Gallus gallus TUBA5 (Tubulin alpha chain)

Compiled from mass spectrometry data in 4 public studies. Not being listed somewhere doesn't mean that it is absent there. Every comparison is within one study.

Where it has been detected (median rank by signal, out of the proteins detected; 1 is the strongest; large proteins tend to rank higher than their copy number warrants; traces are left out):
- embryonic fibroblasts: rank 140 of 2300 (1 study)
- DT40 cells: rank 240 of 4100 (1 study)
- liver: rank 490 of 5300 (1 study)
- blood plasma: rank 250 of 660 (1 study)

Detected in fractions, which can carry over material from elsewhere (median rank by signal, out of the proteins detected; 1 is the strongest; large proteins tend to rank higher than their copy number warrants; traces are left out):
- DT40 cells, chromatin: rank 990 of 4200 (1 study)